# At4g31460 Large ribosomal subunit protein bL28m, Arabidopsis thaliana

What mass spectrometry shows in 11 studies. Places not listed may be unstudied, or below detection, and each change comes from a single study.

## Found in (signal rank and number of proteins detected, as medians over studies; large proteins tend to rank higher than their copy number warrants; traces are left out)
- root; rank 3100 of 7100 (2 studies, 2200 to 4000)
- whole plant; rank 3200 of 6500 (3 studies, 2900 to 3700)
- seedling; rank 3300 of 5800 (1 study)
- cell suspension culture; rank 3100 of 4800 (1 study)
- seed; rank 5300 of 7800 (1 study)

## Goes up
- leaves of mature rosette of Arabidopsis thaliana | ciaf1-1 mutant vs wild type Col-0 | 1.4x (n=2)

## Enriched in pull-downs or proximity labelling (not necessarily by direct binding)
- anti-HA pull-downs from mitochondria purified from Arabidopsis thaliana | mtIF3-HA pull-down vs wild-type control pull-down | quantified only in mtIF3-HA (n=2)
- streptavidin pull-downs from 7-day-old Arabidopsis thaliana seedlings expressing TurboID-Venus-ROP6 vs streptavidin pull-downs from 7-day-old Arabidopsis thaliana seedlings expressing TurboID-YFP | TurboID-ROP6 pull-down vs TurboID-YFP alone, both IAA-treated | 3x (n=3)